Chlorocebus sabaeus APOA1BP – NAD(P)H-hydrate epimerase [A0A0D9S4T8]

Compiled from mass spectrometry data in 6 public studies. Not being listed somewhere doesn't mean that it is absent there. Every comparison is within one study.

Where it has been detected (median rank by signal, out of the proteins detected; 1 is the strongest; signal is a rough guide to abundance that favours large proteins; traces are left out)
- COS-7 cells | rank 590 of 7900 (1 study)
- Vero E6 cells (Chlorocebus sabaeus with Severe acute respiratory syndrome coronavirus 2) | rank 920 of 4300 (5 studies, 390 to 1100)
- Vero E6 cells | rank 1500 of 5100 (2 studies, 1200 to 1700)